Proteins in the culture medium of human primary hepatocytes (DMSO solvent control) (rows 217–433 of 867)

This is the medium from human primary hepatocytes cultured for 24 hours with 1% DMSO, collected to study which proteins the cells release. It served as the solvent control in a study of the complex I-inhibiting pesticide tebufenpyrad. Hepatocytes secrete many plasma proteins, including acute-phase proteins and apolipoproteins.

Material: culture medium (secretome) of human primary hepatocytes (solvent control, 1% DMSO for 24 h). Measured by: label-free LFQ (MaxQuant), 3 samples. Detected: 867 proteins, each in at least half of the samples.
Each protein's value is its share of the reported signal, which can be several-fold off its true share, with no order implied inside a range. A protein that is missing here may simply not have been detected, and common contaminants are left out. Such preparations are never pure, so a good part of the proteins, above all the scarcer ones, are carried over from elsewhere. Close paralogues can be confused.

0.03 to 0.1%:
{"gene": "A2M", "description": "Alpha-2-macroglobulin", "usual_location": "secreted"}
{"gene": "ACAA1", "description": "3-ketoacyl-CoA thiolase, peroxisomal", "usual_location": "peroxisome"}
{"gene": "ACADSB", "description": "Short/branched chain specific acyl-CoA dehydrogenase, mitochondrial", "usual_location": "mitochondrion"}
{"gene": "ACOT1", "description": "Acyl-coenzyme A thioesterase 1", "usual_location": "cytoplasm and cytosol"}
{"gene": "ACOT13", "description": "Acyl-coenzyme A thioesterase 13", "usual_location": "cytoplasm and cytosol"}
{"gene": "ACSL1", "description": "Long-chain-fatty-acid--CoA ligase 1", "usual_location": "mitochondrion and peroxisome"}
{"gene": "ACSM2A", "description": "Acyl-coenzyme A synthetase ACSM2A, mitochondrial", "usual_location": "mitochondrion"}
{"gene": "ACTN1", "description": "Alpha-actinin-1", "usual_location": "cytoplasm and cytoskeleton"}
{"gene": "ADI1", "description": "Acireductone dioxygenase", "usual_location": "cytoplasm and nucleus"}
{"gene": "ADK", "description": "Adenosine kinase", "usual_location": "nucleus and cytoplasm"}
{"gene": "AIFM1", "description": "Apoptosis-inducing factor 1, mitochondrial", "usual_location": "mitochondrion and cytoplasm"}
{"gene": "ALDH1L1", "description": "Cytosolic 10-formyltetrahydrofolate dehydrogenase", "usual_location": "cytoplasm and cytosol"}
{"gene": "ALDH6A1", "description": "Methylmalonate-semialdehyde/malonate-semialdehyde dehydrogenase [acylating], mitochondrial", "usual_location": "mitochondrion"}
{"gene": "ALDH7A1", "description": "Alpha-aminoadipic semialdehyde dehydrogenase", "usual_location": "cytoplasm and cytosol"}
{"gene": "ALDH8A1", "description": "2-aminomuconic semialdehyde dehydrogenase", "usual_location": "cytoplasm"}
{"gene": "ANP32A", "description": "Acidic leucine-rich nuclear phosphoprotein 32 family member A", "usual_location": "nucleus and cytoplasm"}
{"gene": "ANXA6", "description": "Annexin A6", "usual_location": "cytoplasm and melanosome"}
{"gene": "AP2B1", "description": "AP-2 complex subunit beta", "usual_location": "cell membrane and membrane"}
{"gene": "APOB", "description": "Apolipoprotein B-100", "usual_location": "cytoplasm and secreted"}
{"gene": "ARHGDIA", "description": "Rho GDP-dissociation inhibitor 1", "usual_location": "cytoplasm"}
{"gene": "ASPDH", "description": "Aspartate dehydrogenase domain-containing protein", "usual_location": ""}
{"gene": "ATP5F1A", "description": "ATP synthase F(1) complex subunit alpha, mitochondrial", "usual_location": "mitochondrion and cell membrane"}
{"gene": "AZGP1", "description": "Zinc-alpha-2-glycoprotein", "usual_location": "secreted"}
{"gene": "BAAT", "description": "Bile acid-CoA:amino acid N-acyltransferase", "usual_location": "cytoplasm and cytosol"}
{"gene": "C2", "description": "Complement C2", "usual_location": "secreted and cell surface"}
{"gene": "C4A", "description": "Complement C4-A", "usual_location": "secreted and synapse"}
{"gene": "C4BPA", "description": "C4b-binding protein alpha chain", "usual_location": "secreted"}
{"gene": "C8G", "description": "Complement component C8 gamma chain", "usual_location": "secreted and target cell membrane"}
{"gene": "CALR", "description": "Calreticulin", "usual_location": "endoplasmic reticulum and cytoplasm"}
{"gene": "CBS", "description": "Cystathionine beta-synthase", "usual_location": "cytoplasm and nucleus"}
{"gene": "CD14", "description": "Monocyte differentiation antigen CD14", "usual_location": "cell membrane and secreted"}
{"gene": "CES2", "description": "Cocaine esterase", "usual_location": "endoplasmic reticulum"}
{"gene": "CFH", "description": "Complement factor H", "usual_location": "secreted"}
{"gene": "CFI", "description": "Complement factor I", "usual_location": "secreted and extracellular space"}
{"gene": "CFL1", "description": "Cofilin-1", "usual_location": "nucleus and cytoplasm"}
{"gene": "CPB2", "description": "Carboxypeptidase B2", "usual_location": "secreted"}
{"gene": "CPN2", "description": "Carboxypeptidase N subunit 2", "usual_location": "secreted"}
{"gene": "CPPED1", "description": "Serine/threonine-protein phosphatase CPPED1", "usual_location": "cytoplasm"}
{"gene": "CRYL1", "description": "Lambda-crystallin homolog", "usual_location": "cytoplasm"}
{"gene": "CTSB", "description": "Cathepsin B", "usual_location": "lysosome and melanosome"}
{"gene": "DECR1", "description": "2,4-dienoyl-CoA reductase [(3E)-enoyl-CoA-producing], mitochondrial", "usual_location": "mitochondrion"}
{"gene": "DNPH1", "description": "5-hydroxymethyl-dUMP N-hydrolase", "usual_location": "cytoplasm and nucleus"}
{"gene": "ECH1", "description": "Delta(3,5)-Delta(2,4)-dienoyl-CoA isomerase, mitochondrial", "usual_location": "mitochondrion and peroxisome"}
{"gene": "ECHDC2", "description": "Enoyl-CoA hydratase domain-containing protein 2, mitochondrial", "usual_location": "mitochondrion"}
{"gene": "ECI1", "description": "Enoyl-CoA delta isomerase 1, mitochondrial", "usual_location": "mitochondrion"}
{"gene": "EEF1B2", "description": "Elongation factor 1-beta", "usual_location": ""}
{"gene": "EEF2", "description": "Elongation factor 2", "usual_location": "cytoplasm and nucleus"}
{"gene": "EIF5A/EIF5A2/EIF5AL1", "description": "Eukaryotic translation initiation factor 5A-1", "usual_location": "cytoplasm and nucleus"}
{"gene": "ERP29", "description": "Endoplasmic reticulum resident protein 29", "usual_location": "endoplasmic reticulum and melanosome"}
{"gene": "ETFA", "description": "Electron transfer flavoprotein subunit alpha, mitochondrial", "usual_location": "mitochondrion"}
{"gene": "ETFB", "description": "Electron transfer flavoprotein subunit beta", "usual_location": "mitochondrion"}
{"gene": "EZR", "description": "Ezrin", "usual_location": "apical cell membrane and cell projection"}
{"gene": "F12", "description": "Coagulation factor XII", "usual_location": "secreted"}
{"gene": "FGB", "description": "Fibrinogen beta chain", "usual_location": "secreted"}
{"gene": "FGL1", "description": "Fibrinogen-like protein 1", "usual_location": "secreted"}
{"gene": "FLNB", "description": "Filamin-B", "usual_location": "cytoplasm and cell cortex"}
{"gene": "GALT", "description": "Galactose-1-phosphate uridylyltransferase", "usual_location": ""}
{"gene": "GAMT", "description": "Guanidinoacetate N-methyltransferase", "usual_location": ""}
{"gene": "GATD3", "description": "Glutamine amidotransferase-like class 1 domain-containing protein 3, mitochondrial", "usual_location": "mitochondrion"}
{"gene": "GBE1", "description": "1,4-alpha-glucan-branching enzyme", "usual_location": ""}
{"gene": "GCSH", "description": "Glycine cleavage system H protein, mitochondrial", "usual_location": "mitochondrion"}
{"gene": "GDA", "description": "Guanine deaminase", "usual_location": ""}
{"gene": "GLO1", "description": "Lactoylglutathione lyase", "usual_location": ""}
{"gene": "GLOD4", "description": "Glyoxalase domain-containing protein 4", "usual_location": "mitochondrion"}
{"gene": "GLUL", "description": "Glutamine synthetase", "usual_location": "cytoplasm and cytosol"}
{"gene": "GLYAT", "description": "Glycine N-acyltransferase", "usual_location": "mitochondrion"}
{"gene": "GNMT", "description": "Glycine N-methyltransferase", "usual_location": "cytoplasm"}
{"gene": "HAAO", "description": "3-hydroxyanthranilate 3,4-dioxygenase", "usual_location": "cytoplasm and cytosol"}
{"gene": "HADH", "description": "Hydroxyacyl-coenzyme A dehydrogenase, mitochondrial", "usual_location": "mitochondrion"}
{"gene": "HAO1", "description": "2-Hydroxyacid oxidase 1", "usual_location": "peroxisome"}
{"gene": "HDGF", "description": "Hepatoma-derived growth factor", "usual_location": "nucleus and cytoplasm"}
{"gene": "HIBADH", "description": "3-hydroxyisobutyrate dehydrogenase, mitochondrial", "usual_location": "mitochondrion"}
{"gene": "HINT2", "description": "Adenosine 5'-monophosphoramidase HINT2", "usual_location": "mitochondrion"}
{"gene": "HMGB1/HMGB1P1", "description": "High mobility group protein B1", "usual_location": "nucleus and chromosome"}
{"gene": "HMGCL", "description": "Hydroxymethylglutaryl-CoA lyase, mitochondrial", "usual_location": "mitochondrion and peroxisome"}
{"gene": "HNRNPD", "description": "Heterogeneous nuclear ribonucleoprotein D0", "usual_location": "nucleus and cytoplasm"}
{"gene": "HSD17B4", "description": "Peroxisomal multifunctional enzyme type 2", "usual_location": "peroxisome"}
{"gene": "HSP90B1", "description": "Endoplasmin", "usual_location": "endoplasmic reticulum and sarcoplasmic reticulum lumen"}
{"gene": "IDH2", "description": "Isocitrate dehydrogenase [NADP], mitochondrial", "usual_location": "mitochondrion"}
{"gene": "IGFBP2", "description": "Insulin-like growth factor-binding protein 2", "usual_location": "secreted"}
{"gene": "IGFBP4", "description": "Insulin-like growth factor-binding protein 4", "usual_location": "secreted"}
{"gene": "ISOC1", "description": "Isochorismatase domain-containing protein 1", "usual_location": ""}
{"gene": "ITIH1", "description": "Inter-alpha-trypsin inhibitor heavy chain H1", "usual_location": "secreted"}
{"gene": "ITIH3", "description": "Inter-alpha-trypsin inhibitor heavy chain H3", "usual_location": "secreted"}
{"gene": "LAP3", "description": "Cytosol aminopeptidase", "usual_location": "cytoplasm"}
{"gene": "LBP", "description": "Lipopolysaccharide-binding protein", "usual_location": "secreted and cytoplasmic granule membrane"}
{"gene": "LEAP2", "description": "Liver-expressed antimicrobial peptide 2", "usual_location": "secreted"}
{"gene": "LGALS1", "description": "Galectin-1", "usual_location": "secreted and extracellular space"}
{"gene": "LGALS4", "description": "Galectin-4", "usual_location": ""}
{"gene": "LMNA", "description": "Prelamin-A/C", "usual_location": "nucleus and nucleoplasm"}
{"gene": "LRG1", "description": "Leucine-rich alpha-2-glycoprotein", "usual_location": "secreted"}
{"gene": "MSN", "description": "Moesin", "usual_location": "cell membrane and cytoplasm"}
{"gene": "MTHFD1", "description": "C-1-tetrahydrofolate synthase, cytoplasmic", "usual_location": "cytoplasm"}
{"gene": "MYDGF", "description": "Myeloid-derived growth factor", "usual_location": "secreted and endoplasmic reticulum"}
{"gene": "MYH9", "description": "Myosin-9", "usual_location": "cytoplasm and cytoskeleton"}
{"gene": "MYL12A/MYL12B", "description": "Myosin regulatory light chain 12A", "usual_location": ""}
{"gene": "MYL6", "description": "Myosin light polypeptide 6", "usual_location": ""}
{"gene": "NAMPT", "description": "Nicotinamide phosphoribosyltransferase", "usual_location": "nucleus and cytoplasm"}
{"gene": "NAPRT", "description": "Nicotinate phosphoribosyltransferase", "usual_location": "cytoplasm and cytosol"}
{"gene": "NDRG2", "description": "Protein NDRG2", "usual_location": "cytoplasm and perinuclear region"}
{"gene": "NPM1", "description": "Nucleophosmin", "usual_location": "nucleus and nucleolus"}
{"gene": "NQO2", "description": "Ribosyldihydronicotinamide dehydrogenase [quinone]", "usual_location": "cytoplasm"}
{"gene": "NUDT5", "description": "ADP-sugar pyrophosphatase", "usual_location": "nucleus"}
{"gene": "PAICS", "description": "Bifunctional phosphoribosylaminoimidazole carboxylase/phosphoribosylaminoimidazole succinocarboxamide synthetase", "usual_location": ""}
{"gene": "PDIA4", "description": "Protein disulfide-isomerase A4", "usual_location": "endoplasmic reticulum and melanosome"}
{"gene": "PDIA6", "description": "Protein disulfide-isomerase A6", "usual_location": "endoplasmic reticulum and cell membrane"}
{"gene": "PGD", "description": "6-phosphogluconate dehydrogenase, decarboxylating", "usual_location": "cytoplasm"}
{"gene": "PGM2", "description": "Phosphopentomutase", "usual_location": "cytoplasm and cytosol"}
{"gene": "PHGDH", "description": "D-3-phosphoglycerate dehydrogenase", "usual_location": ""}
{"gene": "PKLR", "description": "Pyruvate kinase PKLR", "usual_location": ""}
{"gene": "PNP", "description": "Purine nucleoside phosphorylase", "usual_location": "cytoplasm"}
{"gene": "PNPO", "description": "Pyridoxine-5'-phosphate oxidase", "usual_location": ""}
{"gene": "PON1", "description": "Serum paraoxonase/arylesterase 1", "usual_location": "secreted and extracellular space"}
{"gene": "PRKCSH", "description": "Glucosidase 2 subunit beta", "usual_location": "endoplasmic reticulum"}
{"gene": "PSAP", "description": "Prosaposin", "usual_location": "lysosome and secreted"}
{"gene": "PSMA1", "description": "Proteasome subunit alpha type-1", "usual_location": "cytoplasm and nucleus"}
{"gene": "PSMA2", "description": "Proteasome subunit alpha type-2", "usual_location": "cytoplasm and nucleus"}
{"gene": "PSMA3", "description": "Proteasome subunit alpha type-3", "usual_location": "cytoplasm and nucleus"}
{"gene": "PSMA4", "description": "Proteasome subunit alpha type-4", "usual_location": "cytoplasm and nucleus"}
{"gene": "PSMA5", "description": "Proteasome subunit alpha type-5", "usual_location": "cytoplasm and nucleus"}
{"gene": "PSMA6", "description": "Proteasome subunit alpha type-6", "usual_location": "cytoplasm and nucleus"}
{"gene": "PSMA7", "description": "Proteasome subunit alpha type-7", "usual_location": "cytoplasm and nucleus"}
{"gene": "PSMB1", "description": "Proteasome subunit beta type-1", "usual_location": "cytoplasm and nucleus"}
{"gene": "PSMB4", "description": "Proteasome subunit beta type-4", "usual_location": "cytoplasm and nucleus"}
{"gene": "PSMB6", "description": "Proteasome subunit beta type-6", "usual_location": "cytoplasm and nucleus"}
{"gene": "RBP5", "description": "Retinol-binding protein 5", "usual_location": "cytoplasm"}
{"gene": "RDH16", "description": "Retinol dehydrogenase 16", "usual_location": "microsome membrane and endoplasmic reticulum"}
{"gene": "REEP6", "description": "Receptor expression-enhancing protein 6", "usual_location": "endoplasmic reticulum and cytoplasmic vesicle"}
{"gene": "RGN", "description": "Regucalcin", "usual_location": "cytoplasm"}
{"gene": "RPL10A", "description": "Large ribosomal subunit protein uL1", "usual_location": "cytoplasm"}
{"gene": "RPL12", "description": "Large ribosomal subunit protein uL11", "usual_location": "cytoplasm"}
{"gene": "RPLP0/RPLP0P6", "description": "Large ribosomal subunit protein uL10", "usual_location": "nucleus and cytoplasm"}
{"gene": "RPLP1", "description": "Large ribosomal subunit protein P1", "usual_location": ""}
{"gene": "RPLP2", "description": "Large ribosomal subunit protein P2", "usual_location": ""}
{"gene": "RPS12", "description": "Small ribosomal subunit protein eS12", "usual_location": "cytoplasm and nucleus"}
{"gene": "RPS20", "description": "Small ribosomal subunit protein uS10", "usual_location": "cytoplasm"}
{"gene": "RPS3A", "description": "Small ribosomal subunit protein eS1", "usual_location": "cytoplasm and nucleus"}
{"gene": "RPS5", "description": "Small ribosomal subunit protein uS7", "usual_location": "cytoplasm and nucleus"}
{"gene": "RPS8", "description": "Small ribosomal subunit protein eS8", "usual_location": "cytoplasm and membrane"}
{"gene": "RRBP1", "description": "Ribosome-binding protein 1", "usual_location": "endoplasmic reticulum"}
{"gene": "SAA4", "description": "Serum amyloid A-4 protein", "usual_location": "secreted"}
{"gene": "SCLY", "description": "Selenocysteine lyase", "usual_location": "cytoplasm and cytosol"}
{"gene": "SCP2", "description": "Sterol carrier protein 2", "usual_location": "peroxisome and cytoplasm"}
{"gene": "SEC14L2", "description": "SEC14-like protein 2", "usual_location": "cytoplasm and nucleus"}
{"gene": "SERPINF1", "description": "Pigment epithelium-derived factor", "usual_location": "secreted and melanosome"}
{"gene": "SERPINF2", "description": "Alpha-2-antiplasmin", "usual_location": "secreted"}
{"gene": "SHMT2", "description": "Serine hydroxymethyltransferase, mitochondrial", "usual_location": "mitochondrion and cytoplasm"}
{"gene": "SPTAN1", "description": "Spectrin alpha chain, non-erythrocytic 1", "usual_location": "cytoplasm and cytoskeleton"}
{"gene": "ST13/ST13P5/ST13P4", "description": "Hsc70-interacting protein", "usual_location": "cytoplasm"}
{"gene": "SUCLG2", "description": "Succinate--CoA ligase [GDP-forming] subunit beta, mitochondrial", "usual_location": "mitochondrion"}
{"gene": "SULT1A1/SULT1A2/SULT1A3/…", "description": "Sulfotransferase 1A1", "usual_location": "cytoplasm"}
{"gene": "TBCA", "description": "Tubulin-specific chaperone A", "usual_location": "cytoplasm and cytoskeleton"}
{"gene": "TIMM8A", "description": "Mitochondrial import inner membrane translocase subunit Tim8 A", "usual_location": "mitochondrion"}
{"gene": "TPT1", "description": "Translationally-controlled tumor protein", "usual_location": "cytoplasm"}
{"gene": "TSKU", "description": "Tsukushi", "usual_location": "secreted"}
{"gene": "TTC38", "description": "Tetratricopeptide repeat protein 38", "usual_location": ""}
{"gene": "TXNDC17", "description": "Thioredoxin domain-containing protein 17", "usual_location": "cytoplasm"}
{"gene": "UGDH", "description": "UDP-glucose 6-dehydrogenase", "usual_location": ""}
{"gene": "UGT1A4/UGT1A10/UGT1A1", "description": "UDP-glucuronosyltransferase 1A4", "usual_location": "endoplasmic reticulum"}
{"gene": "UGT2B15", "description": "UDP-glucuronosyltransferase 2B15", "usual_location": "endoplasmic reticulum"}
{"gene": "UGT2B7", "description": "UDP-glucuronosyltransferase 2B7", "usual_location": "endoplasmic reticulum"}
{"gene": "VCP", "description": "Transitional endoplasmic reticulum ATPase", "usual_location": "cytoplasm and cytosol"}
{"gene": "WDR1", "description": "WD repeat-containing protein 1", "usual_location": "cytoplasm and cytoskeleton"}
{"gene": "YWHAG", "description": "14-3-3 protein gamma", "usual_location": "cytoplasm and cytosol"}
{"gene": "YWHAZ", "description": "14-3-3 protein zeta/delta", "usual_location": "cytoplasm and melanosome"}

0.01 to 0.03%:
{"gene": "AKR7A2", "description": "Aflatoxin B1 aldehyde reductase member 2", "usual_location": "mitochondrion and Golgi"}
{"gene": "APEH", "description": "Acylamino-acid-releasing enzyme", "usual_location": "cytoplasm"}
{"gene": "ATOX1", "description": "Copper transport protein ATOX1", "usual_location": ""}
{"gene": "ATP5F1D", "description": "ATP synthase F(1) complex subunit delta, mitochondrial", "usual_location": "mitochondrion"}
{"gene": "ATP5IF1", "description": "ATPase inhibitor, mitochondrial", "usual_location": "mitochondrion"}
{"gene": "C8B", "description": "Complement component C8 beta chain", "usual_location": "secreted and target cell membrane"}
{"gene": "C9", "description": "Complement component C9", "usual_location": "secreted and target cell membrane"}
{"gene": "CCT2", "description": "T-complex protein 1 subunit beta", "usual_location": "cytoplasm"}
{"gene": "CMPK1", "description": "UMP-CMP kinase", "usual_location": "nucleus and cytoplasm"}
{"gene": "COX5A", "description": "Cytochrome c oxidase subunit 5A, mitochondrial", "usual_location": "mitochondrion"}
{"gene": "CYP2C9", "description": "Cytochrome P450 2C9", "usual_location": "endoplasmic reticulum and microsome membrane"}
{"gene": "CYP3A4/CYP3A7", "description": "Cytochrome P450 3A4", "usual_location": "endoplasmic reticulum and microsome membrane"}
{"gene": "DMGDH", "description": "Dimethylglycine dehydrogenase, mitochondrial", "usual_location": "mitochondrion"}
{"gene": "EEF1G", "description": "Elongation factor 1-gamma", "usual_location": ""}
{"gene": "EHHADH", "description": "Peroxisomal bifunctional enzyme", "usual_location": "peroxisome"}
{"gene": "EIF4A2", "description": "Eukaryotic initiation factor 4A-II", "usual_location": ""}
{"gene": "FTL", "description": "Ferritin light chain", "usual_location": "cytoplasmic vesicle and autophagosome"}
{"gene": "GANAB", "description": "Neutral alpha-glucosidase AB", "usual_location": "endoplasmic reticulum and Golgi"}
{"gene": "HABP2", "description": "Factor VII-activating protease", "usual_location": "secreted"}
{"gene": "HEBP1", "description": "Heme-binding protein 1", "usual_location": "cytoplasm"}
{"gene": "HIBCH", "description": "3-hydroxyisobutyryl-CoA hydrolase, mitochondrial", "usual_location": "mitochondrion"}
{"gene": "HNRNPK", "description": "Heterogeneous nuclear ribonucleoprotein K", "usual_location": "cytoplasm and nucleus"}
{"gene": "HSPB1", "description": "Heat shock protein beta-1", "usual_location": "cytoplasm and nucleus"}
{"gene": "KYNU", "description": "Kynureninase", "usual_location": "cytoplasm and cytosol"}
{"gene": "MGST1", "description": "Microsomal glutathione S-transferase 1", "usual_location": "endoplasmic reticulum and mitochondrion"}
{"gene": "MMUT", "description": "Methylmalonyl-CoA mutase, mitochondrial", "usual_location": "mitochondrion and cytoplasm"}
{"gene": "MTTP", "description": "Microsomal triglyceride transfer protein large subunit", "usual_location": "endoplasmic reticulum and Golgi"}
{"gene": "NCL", "description": "Nucleolin", "usual_location": "nucleus and nucleolus"}
{"gene": "NIT1", "description": "Deaminated glutathione amidase", "usual_location": "mitochondrion and cytoplasm"}
{"gene": "NUCB1", "description": "Nucleobindin-1", "usual_location": "Golgi and cytoplasm"}
{"gene": "PAH", "description": "Phenylalanine-4-hydroxylase", "usual_location": ""}
{"gene": "PGRMC1", "description": "Membrane-associated progesterone receptor component 1", "usual_location": "microsome membrane and smooth endoplasmic reticulum membrane"}
{"gene": "PIPOX", "description": "Peroxisomal sarcosine oxidase", "usual_location": "peroxisome"}
{"gene": "PLS3", "description": "Plastin-3", "usual_location": "cytoplasm"}
{"gene": "PRPS2", "description": "Ribose-phosphate pyrophosphokinase 2", "usual_location": ""}
{"gene": "PSMB2", "description": "Proteasome subunit beta type-2", "usual_location": "cytoplasm and nucleus"}
{"gene": "PSMB5", "description": "Proteasome subunit beta type-5", "usual_location": "cytoplasm and nucleus"}
{"gene": "PSMB7", "description": "Proteasome subunit beta type-7", "usual_location": "cytoplasm and nucleus"}
{"gene": "RNASE4", "description": "Ribonuclease 4", "usual_location": "secreted"}
{"gene": "RPS16", "description": "Small ribosomal subunit protein uS9", "usual_location": "cytoplasm and nucleus"}
{"gene": "RPS18", "description": "Small ribosomal subunit protein uS13", "usual_location": "cytoplasm"}
{"gene": "RPS27A/UBC/UBB/…", "description": "Ubiquitin-ribosomal protein eS31 fusion protein", "usual_location": "cytoplasm and nucleus"}
{"gene": "RPS3", "description": "Small ribosomal subunit protein uS3", "usual_location": "cytoplasm and nucleus"}
{"gene": "RPSA", "description": "Small ribosomal subunit protein uS2", "usual_location": "cell membrane and cytoplasm"}
{"gene": "RTN4", "description": "Reticulon-4", "usual_location": "endoplasmic reticulum and cell membrane"}
{"gene": "SERPINA5", "description": "Plasma serine protease inhibitor", "usual_location": "secreted and extracellular space"}
{"gene": "TGM2", "description": "Protein-glutamine gamma-glutamyltransferase 2", "usual_location": "cytoplasm and cytosol"}
{"gene": "TIMM13", "description": "Mitochondrial import inner membrane translocase subunit Tim13", "usual_location": "mitochondrion"}
{"gene": "TXNDC5", "description": "Thioredoxin domain-containing protein 5", "usual_location": "endoplasmic reticulum"}
{"gene": "TYMP", "description": "Thymidine phosphorylase", "usual_location": ""}
{"gene": "UBA1", "description": "Ubiquitin-like modifier-activating enzyme 1", "usual_location": "cytoplasm and mitochondrion"}
{"gene": "UROC1", "description": "Urocanate hydratase", "usual_location": ""}